ACTN4 (Alpha-actinin-4) in Gallus gallus

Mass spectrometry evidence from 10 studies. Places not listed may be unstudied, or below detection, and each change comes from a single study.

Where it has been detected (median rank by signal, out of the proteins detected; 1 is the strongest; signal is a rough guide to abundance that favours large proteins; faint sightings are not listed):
- embryonic fibroblasts — no. 17 of 2300 (1 study)
- bursa of Fabricius (Gallus gallus with Reticuloendotheliosis virus) — no. 120 of 5600 (1 study)
- skeletal muscle — no. 84 of 1000 (1 study)
- midbrain — no. 220 of 5800 (1 study)
- chondrogenic micromass culture — no. 280 of 5900 (1 study)
- liver — no. 260 of 3300 (2 studies, 200 to 330)
- brain — no. 460 of 6300 (1 study)
- DT40 cells — no. 500 of 5100 (2 studies, 350 to 640)
- breast muscle — no. 400 of 1300 (1 study)

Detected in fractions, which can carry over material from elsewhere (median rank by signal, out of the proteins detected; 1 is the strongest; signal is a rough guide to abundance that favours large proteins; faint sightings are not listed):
- DT40 cells, chromatin — no. 1300 of 5700 (1 study)

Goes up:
- chondrogenic micromass cultures from chicken embryonic limb bud chondroprogenitor cells | day 15 vs day 1 of chondrogenic culture | 2.8× (n=3)
- chondrogenic micromass cultures from chicken embryonic limb bud chondroprogenitor cells | day 6 vs day 1 of chondrogenic culture | 2.2× (n=3)